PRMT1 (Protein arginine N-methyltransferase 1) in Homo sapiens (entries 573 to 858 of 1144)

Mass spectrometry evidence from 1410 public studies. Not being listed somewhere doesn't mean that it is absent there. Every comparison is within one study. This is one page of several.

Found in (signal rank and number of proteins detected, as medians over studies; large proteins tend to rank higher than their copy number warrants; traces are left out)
  gastric tumor tissue immune cells	#620 of 1600 (1 study)
  skin organoid epidermis	#1300 of 7100 (1 study)
  ovarian carcinoma	#1000 of 4400 (1 study)
  RT-112 cells	#780 of 2600 (2 studies, 160 to 1400)
  2-cell embryo	#1200 of 6100 (1 study)
  SGBS preadipocytes	#790 of 2600 (1 study)
  Huh7 cells (Homo sapiens with Severe acute respiratory syndrome coronavirus 2)	#1200 of 5900 (2 studies, 300 to 2100)
  iPSC-derived midbrain progenitor cells	#1300 of 6700 (1 study)
  rectal cancer	#980 of 4000 (1 study)
  podocytes	#800 of 2700 (2 studies, 460 to 1100)
  MAST109 cells	#1500 of 8700 (1 study)
  activated CD4+ T cells	#920 of 3400 (1 study)
  esophagus	#970 of 3800 (4 studies, 670 to 1200)
  synovial membrane	#1300 of 7000 (1 study)
  monocytes (Homo sapiens with Zika virus)	#840 of 2800 (1 study)
  glioblastoma stem cells	#850 of 2900 (2 studies, 410 to 1300)
  colorectal tumor	#1000 of 4000 (5 studies, 680 to 2500)
  breast cell lines	#760 of 2300 (1 study)
  HCA2 fibroblasts	#700 of 2000 (1 study)
  bone marrow mesenchymal stromal cells	#1100 of 4800 (2 studies, 600 to 1600)
  pluripotent stem cell-derived neurons	#1000 of 4100 (1 study)
  muscle-tendon tissue	#880 of 3000 (1 study)
  ReN-derived astrocytes	#770 of 2300 (1 study)
  T-ALL cells	#1100 of 4800 (2 studies, 1000 to 1200)
  upper respiratory tract swabs (Homo sapiens with Severe acute respiratory syndrome coronavirus 2)	#560 of 1200 (1 study)
  SK-MEL-239 cells	#1100 of 4700 (1 study)
  endometrial stromal cells	#570 of 1300 (1 study)
  bronchial epithelial cells (Homo sapiens with Severe acute respiratory syndrome coronavirus 2)	#1200 of 5400 (1 study)
  brainstem organoids	#880 of 3000 (1 study)
  Expi293F cells	#940 of 3400 (1 study)
  Huh7 cells (Homo sapiens with Dengue virus)	#690 of 1800 (1 study)
  proximal tubular epithelial cells	#1300 of 6400 (1 study)
  substantia nigra	#1200 of 5000 (2 studies, 1100 to 1200)
  bronchial epithelial cells (Homo sapiens with Severe acute respiratory syndrome-related coronavirus)	#1200 of 5400 (1 study)
  embryoid bodies	#1400 of 7200 (1 study)
  OCI cells	#880 of 2900 (1 study)
  fibroblasts (Homo sapiens with Murine respirovirus)	#1400 of 7300 (1 study)
  thyroid gland	#1100 of 4100 (2 studies, 1000 to 1100)
  bone marrow mesenchymal stem cells	#1000 of 4000 (3 studies, 420 to 1100)
  SKM-1 cells	#1300 of 6000 (1 study)
  testis	#1000 of 3900 (2 studies, 770 to 1300)
  induced regulatory T cells	#980 of 3500 (1 study)
  OV231 cells	#1400 of 7200 (1 study)
  MDA-MB-435 cells	#750 of 2000 (1 study)
  adrenal gland	#1300 of 6300 (3 studies, 1100 to 1300)
  midbrain organoids	#1100 of 4400 (2 studies, 1000 to 1200)
  H1688 cells	#780 of 2200 (1 study)
  BPH1 cells	#670 of 1600 (1 study)
  SCC61 cells	#980 of 3300 (1 study)
  epithelial cells	#910 of 2900 (1 study)
  colon goblet cells	#1400 of 6800 (1 study)
  breast	#1100 of 4200 (4 studies, 750 to 2100)
  skeletal muscle organoids	#520 of 920 (1 study)
  naive pluripotent stem cells	#1100 of 4300 (1 study)
  ovary	#1000 of 3600 (2 studies, 960 to 1100)
  HCC38 cells	#540 of 960 (1 study)
  urinary bladder	#970 of 3100 (2 studies, 560 to 1400)
  skin	#1000 of 3400 (9 studies, middle half 1000 to 1600)
  diffuse intrinsic pontine glioma cells	#910 of 2600 (1 study)
  pleura	#1300 of 5500 (1 study)
  tumor-associated macrophages	#1200 of 4700 (2 studies, 1100 to 1300)
  iPSC-derived cardioids	#1200 of 4600 (1 study)
  pelvis	#1300 of 5400 (1 study)
  Hs68 cells	#610 of 1200 (1 study)
  BeWo b30 cells	#1100 of 4000 (1 study)
  gastric tumor tissue	#700 of 1500 (1 study)
  pancreas	#1200 of 4500 (5 studies, 1100 to 2900)
  iris	#960 of 2800 (1 study)
  macrophages	#1100 of 3600 (2 studies, 870 to 1300)
  ileum	#1100 of 3500 (1 study)
  HK-2 cells	#1200 of 4600 (2 studies, 810 to 1700)
  ascending colon	#880 of 2300 (1 study)
  epidermis	#920 of 2400 (2 studies, 900 to 940)
  tonsil	#1300 of 5000 (1 study)
  pancreatic neuroendocrine neoplasm	#1600 of 7000 (1 study)
  bone marrow stromal stem cells	#1100 of 3700 (1 study)
  brainstem	#1200 of 4000 (1 study)
  pelvis bone marrow	#1400 of 5500 (1 study)
  EA.hy926 cells	#1700 of 7900 (2 studies, 670 to 2700)
  colon mucosa	#1200 of 3700 (4 studies, 1000 to 1600)
  LNCaP AI cells	#1600 of 6700 (1 study)
  lymph node	#860 of 2000 (1 study)
  menstrual blood-derived mesenchymal stem cells	#690 of 1300 (1 study)
  left ventricle	#1500 of 5600 (4 studies, 1200 to 1800)
  epidermal keratinocytes	#1100 of 3400 (2 studies, 780 to 1500)
  vertebra bone marrow	#1400 of 5400 (1 study)
  prefrontal cortex	#1800 of 8500 (1 study)
  bronchial epithelial cells	#1400 of 5500 (1 study)
  THP-1 cells (Homo sapiens with Mycobacterium marinum)	#1100 of 3100 (1 study)
  intracellular in epithelial cells (Pseudomonas aeruginosa with Homo sapiens)	#1300 of 4200 (1 study)
  skin mast cells	#1100 of 2900 (1 study)
  bone marrow	#1200 of 3800 (2 studies, 620 to 1800)
  left atrium	#1400 of 5300 (1 study)
  bone marrow plasma cells	#1400 of 4900 (2 studies, 1200 to 1600)
  carotid atherosclerotic plaque	#1300 of 4400 (1 study)
  SQ20B cells	#1100 of 3200 (1 study)
  differentiated SH-SY5Y cells	#740 of 1300 (1 study)
  intermediate monocytes	#1300 of 4100 (1 study)
  jejunal mucosa	#1600 of 6400 (1 study)
  epithelium overlying fibroblastic foci	#1000 of 2500 (1 study)
  CFPAC-1 cells	#980 of 2300 (1 study)
  adipose tissue mast cells	#1100 of 3000 (1 study)
  small airway	#1100 of 2600 (1 study)
  hESC-derived organoids	#1800 of 7200 (1 study)
  KCNR cells	#1900 of 8700 (1 study)
  liver spheroids	#1600 of 5900 (1 study)
  pancreatic stroma	#1500 of 5300 (1 study)
  skeletal muscle	#1100 of 2700 (11 studies, middle half 1000 to 1400)
  CD8+ T cells	#1100 of 2600 (3 studies, 360 to 1100)
  paraganglioma	#1200 of 3500 (1 study)
  placenta	#950 of 2100 (2 studies, 410 to 1500)
  HFF-1 cells (Homo sapiens with Monkeypox virus)	#1200 of 3000 (1 study)
  epidermis of skin equivalent	#1300 of 3700 (1 study)
  bronchoalveolar lavage fluid	#1400 of 4600 (1 study)
  UPMM3 cells	#1200 of 3200 (1 study)
  hTERT-BJ-5ta fibroblasts	#1000 of 2300 (1 study)
  iPSC-derived macrophages	#1400 of 4500 (4 studies, 1300 to 2300)
  induced hepatocytes	#1600 of 5900 (1 study)
  pheochromocytoma cells	#1300 of 3600 (1 study)
  lung alveoli	#890 of 1700 (1 study)
  aortic smooth muscle cells	#1600 of 5300 (1 study)
  right atrial appendage	#1400 of 3900 (1 study)
  low-grade serous ovarian carcinoma cell lines	#1600 of 5500 (1 study)
  premotor cortex	#1300 of 3700 (1 study)
  trigeminal ganglion	#1100 of 2300 (1 study)
  thoracic aorta	#1800 of 6800 (1 study)
  olfactory bulb	#1200 of 3000 (2 studies, 1000 to 1400)
  reticulocytes	#760 of 1200 (1 study)
  heart	#1400 of 4200 (3 studies, 1300 to 1500)
  vertebra	#1700 of 5700 (1 study)
  mature scar	#840 of 1400 (1 study)
  HCT-15 cells	#1700 of 5900 (2 studies, 270 to 3200)
  brain	#1600 of 5100 (3 studies, 640 to 2000)
  gastric tumor stroma	#890 of 1500 (1 study)
  monocytes	#1200 of 2600 (2 studies, 770 to 1500)
  UPMM2 cells	#1300 of 3000 (1 study)
  meninges	#1300 of 3100 (1 study)
  adipocytes	#1400 of 3700 (2 studies, 550 to 2300)
  kidney tubulointerstitium	#1900 of 6800 (1 study)
  LNCaP-abl cells	#1000 of 1900 (1 study)
  synovial fibroblasts	#1800 of 6000 (1 study)
  fibroblastic foci	#1000 of 2000 (2 studies, 700 to 1400)
  stratum corneum	#1400 of 3500 (1 study)
  heart left ventricle	#1700 of 5500 (3 studies, 1400 to 2600)
  articular chondrocytes	#2000 of 7200 (1 study)
  regulatory T cells	#1300 of 3100 (1 study)
  PANC-1 and stellate cell co-culture	#1100 of 2000 (1 study)
  OMM2.5 cells	#1400 of 3400 (1 study)
  PEO1 cells	#1900 of 6300 (1 study)
  endometrium	#1500 of 4000 (1 study)
  alveolar type 2 epithelial cells	#1200 of 2600 (1 study)
  circulating osteoprogenitor cells	#1300 of 2900 (1 study)
  prostate	#1200 of 2500 (3 studies, 470 to 1400)
  thyroid	#1100 of 1900 (3 studies, 810 to 1500)
  tumor	#2000 of 6200 (1 study)
  trophoblast stem cells	#1600 of 4400 (1 study)
  kidney cortex	#1700 of 4600 (2 studies, 1100 to 2300)
  right atrium	#1800 of 5200 (2 studies, 1500 to 2200)
  intestinal organoid monolayers (Homo sapiens with microbial community)	#2000 of 6300 (1 study)
  colon	#1700 of 4400 (7 studies, 900 to 2900)
  skeletal muscle fibers	#1200 of 2200 (1 study)
  coronary artery smooth muscle cells	#1500 of 3600 (2 studies, 1500 to 1600)
  germinal vesicle oocytes	#2000 of 6000 (1 study)
  brown adipocytes	#1400 of 3100 (1 study)
  conventional CD4+ T cells	#1400 of 3000 (1 study)
  primary hepatocytes	#1900 of 5400 (2 studies, 1700 to 2100)
  CD3+ T cells	#1400 of 3100 (1 study)
  oral squamous cell carcinoma	#1800 of 4600 (1 study)
  neutrophils	#1400 of 2900 (2 studies, 960 to 1900)
  jejunal enterocytes	#2100 of 6200 (1 study)
  tear fluid	#1500 of 3100 (4 studies, 1100 to 1800)
  myocardium	#1400 of 2800 (1 study)
  kidney	#1600 of 3600 (6 studies, 1100 to 2200)
  cerebral cortex	#2000 of 5500 (4 studies, 1700 to 2700)
  exocrine pancreas parenchyma	#1400 of 2500 (1 study)
  liver	#1900 of 4800 (17 studies, middle half 1700 to 2400)
  decidua	#1200 of 1900 (1 study)
  temporal cortex	#1900 of 4800 (2 studies, 1600 to 2300)
  soleus muscle	#2000 of 4700 (2 studies, 1100 to 2800)
  placental villi (Homo sapiens with Zika virus)	#1600 of 3200 (1 study)
  HFE145 cells	#1400 of 2400 (1 study)
  3D bone model	#1700 of 3300 (1 study)
  adrenal medulla	#1500 of 2400 (1 study)
  skull bone marrow	#2000 of 4300 (1 study)
  foreskin fibroblasts	#1600 of 3000 (3 studies, 570 to 1800)
  ACH-3P cells	#1500 of 2600 (1 study)
  sputum	#1500 of 2600 (1 study)
  stem cell-derived islets	#2100 of 4700 (1 study)
  white matter	#2200 of 5200 (2 studies, 2100 to 2300)
  sperm	#2200 of 5000 (4 studies, 1100 to 2600)
  bile duct	#2100 of 4600 (1 study)
  aortic valve	#1900 of 3800 (1 study)
  RERF-LC-KJ cells	#1800 of 3300 (1 study)
  B cells	#1700 of 2900 (3 studies, 1100 to 2500)
  placental villi	#1800 of 3200 (1 study)
  mitral valve	#1700 of 3000 (1 study)
  hepatocyte spheroids	#1800 of 3200 (3 studies, 1600 to 2000)
  left ventricle myocardium	#1700 of 2700 (2 studies, 1600 to 1800)
  esophageal epithelium	#1600 of 2500 (1 study)
  HepaRG cells	#1600 of 2400 (1 study)
  high-grade glioma	#2000 of 3500 (2 studies, 1400 to 2500)
  hippocampus	#2400 of 5000 (2 studies, 2000 to 2800)
  sonicate fluid	#1800 of 2700 (1 study)
  hepatocytes	#2300 of 4300 (6 studies, 1600 to 2400)
  dorsolateral prefrontal cortex	#1900 of 2800 (1 study)
  middle temporal gyrus	#2100 of 3200 (1 study)
  sensorimotor cortex	#2100 of 3200 (1 study)
  occipital artery	#2400 of 4200 (1 study)
  cerebellum	#2300 of 3800 (3 studies, 1400 to 2600)
  parietal cortex	#2200 of 3700 (1 study)
  blood neutrophils	#2400 of 4300 (5 studies, 1900 to 2900)
  ABC-1 cells	#2100 of 3300 (1 study)
  colon submucosa/wall	#2100 of 3000 (1 study)
  CHME3 cells	#2300 of 3800 (1 study)
  frontal cortex	#2500 of 4100 (3 studies, 2400 to 2700)
  interventricular septum	#2800 of 5400 (1 study)
  CA1 region of hippocampus	#2900 of 5300 (1 study)
  temporal lobe	#2600 of 3800 (1 study)
  MD55A3 cells	#3700 of 7700 (1 study)
  KMS-34 cells	#2900 of 4700 (1 study)
  temporal artery	#2900 of 4200 (1 study)
  entorhinal cortex	#3200 of 4800 (1 study)
  perirhinal cortex	#3300 of 4900 (1 study)
  cultured adipocytes	#3900 of 6000 (1 study)
  SEM cells	#5200 of 8100 (1 study)

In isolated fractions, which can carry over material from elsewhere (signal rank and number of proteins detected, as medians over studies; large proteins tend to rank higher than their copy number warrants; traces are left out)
  HCC4018 cells, culture medium	#60 of 1500 (1 study)
  U2OS cells, nucleus	#91 of 3100 (1 study)
  C-33 A cells, cytoplasm	#90 of 2300 (1 study)
  HEK293F cells, cytoplasm	#160 of 5700 (1 study)
  MEG-01 cells, secretome	#100 of 2300 (1 study)
  HEK293 cells, cytosol	#110 of 2200 (2 studies, 97 to 120)
  HEK293F cells, nucleus	#180 of 5100 (1 study)
  MHCCLM3 cells, extracellular vesicles	#100 of 1500 (1 study)
  MDA-MB-231 cells, sheddome supernatant	#130 of 2100 (1 study)
  MHCC97L cells, extracellular vesicles	#120 of 1500 (1 study)
  MT-2 cells, culture medium (Homo sapiens with human T-lymphotropic virus 1)	#87 of 830 (1 study)
  MCF7 cells, cytosol	#91 of 810 (1 study)
  HEK293 cells, exported nanoparticle-condensate complexes	#160 of 2500 (1 study)
  HCT116 cells, cytoplasm	#180 of 3000 (2 studies, 160 to 200)
  NCI-H2081 cells, culture medium	#130 of 1400 (1 study)
  HCT116 cells, nucleus	#220 of 3500 (3 studies, 200 to 1300)
  naive pluripotent stem cells, chromatin	#290 of 5600 (1 study)
  HEK293F cells, cytosol	#210 of 2900 (1 study)
  MIA PaCa-2 cells, soluble fraction	#170 of 2000 (1 study)
  T128 cells, cell surface	#210 of 2800 (1 study)
  brain microvascular endothelial cells, culture medium	#170 of 1700 (1 study)
  AGS cells, extracellular vesicles (Homo sapiens with Helicobacter pylori)	#170 of 1600 (1 study)
  Huh7 cells, culture medium	#160 of 1400 (1 study)
  HUVEC, culture medium	#250 of 3100 (1 study)
  SiHa cells, cytoplasm	#210 of 2200 (1 study)
  MDA-MB-231 cells, cytosol	#300 of 4200 (1 study)
  brain microvascular endothelial cells, extracellular vesicles (Homo sapiens with Escherichia coli)	#170 of 1200 (1 study)
  induced pluripotent stem cells, culture medium	#190 of 1600 (1 study)
  IMR-90 cells, soluble fraction	#420 of 7100 (1 study)
  BEAS-2B cells, nucleus	#300 of 3600 (1 study)
  MIHA cells, extracellular vesicles	#210 of 1800 (1 study)
  HCT116 cells, culture medium	#250 of 2400 (2 studies, 180 to 310)
  A549 cells, culture medium	#270 of 2900 (2 studies, 250 to 300)
  BEAS-2B cells, cytoplasm	#320 of 3800 (1 study)
  16HBE14o- cells, extracellular vesicles	#150 of 830 (1 study)
  Expi293F cells, extracellular vesicles	#290 of 2900 (1 study)
  HBEC34-KT cells, culture medium	#200 of 1400 (1 study)
  Man-13 embryonic stem cells, culture medium	#260 of 2300 (1 study)
  iPSC-derived astrocytes, culture medium	#310 of 3100 (1 study)
  fibroblasts, nucleus	#450 of 6600 (1 study)
  kidney organoids, cellular fraction	#360 of 4100 (1 study)
  OE21 cells, culture medium	#200 of 1200 (1 study)
  16HBE14o- cells, microvesicles	#350 of 3800 (1 study)
  HIPEC cells, extracellular vesicles (Homo sapiens with Human betaherpesvirus 5)	#270 of 2300 (1 study)
  HEK293 cells, culture medium	#290 of 2500 (1 study)
  H1703 cells, culture medium	#190 of 1100 (1 study)
  H1975 cells, culture medium	#200 of 1200 (1 study)
  HEK293T cells, extracellular vesicles	#270 of 2100 (2 studies, 260 to 280)
  A431 cells, culture medium	#200 of 1100 (1 study)
  COLO 205 cells, extracellular vesicles	#270 of 2100 (1 study)
  DiFi cells, extracellular nanoparticles	#220 of 1300 (1 study)
  AGS cells, extracellular vesicles	#230 of 1400 (1 study)
  MIA PaCa-2 cells, culture medium	#300 of 2600 (2 studies, 230 to 380)
  BLaER1 cells, chromatin	#420 of 4800 (1 study)
  Huh7 cells, cytoplasm	#460 of 5700 (1 study)
  SW480 cells, extracellular vesicles	#270 of 2000 (1 study)
  HEK293T cells, microsomes	#490 of 6400 (1 study)
  SU-DHL-5 cells, chromatin	#360 of 3400 (1 study)
  brain microvascular endothelial cells, extracellular vesicles	#290 of 2200 (2 studies, 200 to 380)
  pancreatic cancer cell lines, culture medium	#340 of 2900 (2 studies, 310 to 380)
  fibroblasts, nucleus (Homo sapiens with Murine respirovirus)	#520 of 6600 (1 study)